# CCT7 (T-complex protein 1 subunit eta), Equus caballus

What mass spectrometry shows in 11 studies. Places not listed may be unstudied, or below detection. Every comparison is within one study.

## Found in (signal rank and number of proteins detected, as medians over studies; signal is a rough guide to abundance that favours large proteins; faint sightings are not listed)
- myofibroblasts — no. 280 of 3200 (1 study)
- right ventricle — no. 430 of 4600 (1 study)
- seminal plasma — no. 150 of 550 (1 study)
- yolk sac fluid — no. 170 of 660 (1 study)
- sperm — no. 120 of 180 (1 study)
- endometrium — no. 430 of 2000 (1 study)
- dental pulp — no. 280 of 880 (1 study)
- left atrium — no. 580 of 3100 (3 studies, 390 to 1000)
- right atrium — no. 730 of 3900 (2 studies, 410 to 1000)
- left ventricle — no. 790 of 3600 (2 studies, 460 to 1100)
- articular cartilage — no. 820 of 3000 (1 study)
- common digital extensor tendon — no. 1200 of 3800 (1 study)
- superficial digital flexor tendon — no. 1300 of 4600 (1 study)
- deep digital flexor tendon — no. 1300 of 3900 (1 study)